== Mus musculus Acsbg2 – Long-chain-fatty-acid--CoA ligase ACSBG2 ==

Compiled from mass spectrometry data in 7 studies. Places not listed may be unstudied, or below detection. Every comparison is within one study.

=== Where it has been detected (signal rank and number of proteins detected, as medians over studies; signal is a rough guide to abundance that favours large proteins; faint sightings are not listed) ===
* sperm  no. 300 of 4200 (3 studies, 230 to 370)
* testis  no. 3500 of 5500 (4 studies, 970 to 4000)

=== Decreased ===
* testes of adult mice; Mov10l1 conditional knockout vs littermate control: 8× (n=5)